== Plasma energy metabolites in CT26 tumor-bearing mice treated with 5-fluorouracil ==

Mice carrying subcutaneous CT26 colon tumours received intraperitoneal 5-fluorouracil (50 mg/kg) in two three-day cycles and were compared with untreated tumour-bearing mice at day 11. 5-Fluorouracil is a pyrimidine analogue that blocks thymidylate synthase and damages dividing cells, and in this model it worsens cachexia. A targeted panel covered glucose, glycolytic and pentose phosphate intermediates, TCA cycle acids and adenine nucleotides.

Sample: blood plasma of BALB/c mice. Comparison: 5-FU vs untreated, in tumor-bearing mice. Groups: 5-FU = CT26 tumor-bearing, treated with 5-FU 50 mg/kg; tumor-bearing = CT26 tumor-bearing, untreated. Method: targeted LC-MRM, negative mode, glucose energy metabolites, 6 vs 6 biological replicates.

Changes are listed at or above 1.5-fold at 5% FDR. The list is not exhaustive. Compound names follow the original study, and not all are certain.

Of 17 compounds tested, 1 was higher and 14 lower in “5-FU” than in “tumor-bearing”.

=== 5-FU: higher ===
AMP: 1.8×, 6/6 agree.

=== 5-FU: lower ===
Citric acid: 6×, 6/6 agree; Succinic acid: 3.9×, 6/6 agree; Fumaric acid: 3.7×, 6/6 agree; Sedoheptulose 7-phosphate: 3.1×, 6/6 agree; Fructose 1,6-bisphosphate: 2.9×, 6/6 agree; 6-Phosphogluconic acid: 2.6×, 6/6 agree; Glucose 6-phosphate: 2.1×, 6/6 agree; Ribose 5-phosphate: 2.1×, 6/6 agree; Malic acid: 1.9×, 6/6 agree; ATP: 1.9×, 6/6 agree; Phosphoenolpyruvic acid: 1.8×, 6/6 agree.
3-Phosphoglyceric acid: 1.7×, 6/6 agree; Glucose: 1.5×, 6/6 agree; Ribose 1,5-bisphosphate: 1.5×, 6/6 agree.

The decline spans glycolysis, the pentose phosphate pathway and the TCA cycle, with citrate falling furthest; AMP rises. Plasma levels of phosphorylated intermediates and nucleotides can partly reflect release from blood cells.